## Rattus norvegicus Ints7 Integrator complex subunit 7

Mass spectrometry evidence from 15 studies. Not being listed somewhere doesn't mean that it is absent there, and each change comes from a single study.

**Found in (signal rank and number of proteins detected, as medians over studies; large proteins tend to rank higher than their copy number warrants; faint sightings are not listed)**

- cultured neuronal cells	#1200 of 6300 (1 study)
- heart primordium	#2200 of 7200 (1 study)
- liver	#1700 of 4100 (3 studies, 1500 to 4600)
- INS-1E cells	#2700 of 10000 (1 study)
- thymus	#1800 of 3800 (1 study)
- primitive heart tube	#2600 of 7100 (1 study)
- R28 cells	#2200 of 4200 (1 study)
- astrocytes	#2100 of 3700 (1 study)
- INS-1 cells	#2500 of 5000 (1 study)
- prostate	#2200 of 3900 (1 study)
- RCS cells	#2300 of 3400 (1 study)
- NR8383 cells	#3500 of 6000 (1 study)
- heart	#4600 of 6700 (1 study)
- neurointermediate lobe of pituitary	#5000 of 7800 (1 study)

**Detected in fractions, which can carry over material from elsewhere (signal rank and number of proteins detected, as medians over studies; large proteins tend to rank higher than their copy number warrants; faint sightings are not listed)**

- INS-1E cells, nucleus	#1100 of 9300 (1 study)
- INS-1E cells, membranes	#1700 of 9300 (1 study)

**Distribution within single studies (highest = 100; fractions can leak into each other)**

- fractions of INS-1E cells: nucleus 100, membranes 34, whole 20, cytoplasm 12

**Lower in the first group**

- rat RCS chondrosarcoma cells | Torin1 vs untreated, wild type | 1.8× (n=4)
- rat RCS chondrosarcoma cells | Torin1 vs untreated, Fam134a knockout | 1.7× (n=4)
- rat RCS chondrosarcoma cells | Torin1 vs untreated, Fam134a/b/c triple knockout | 1.8× (n=4)

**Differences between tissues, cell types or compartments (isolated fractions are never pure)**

- Rattus norvegicus INS-1E cells | cytoplasm vs total lysate | 2× lower (n=3)
- Rattus norvegicus INS-1E cells | nucleus vs total lysate | 4.7× higher (n=3)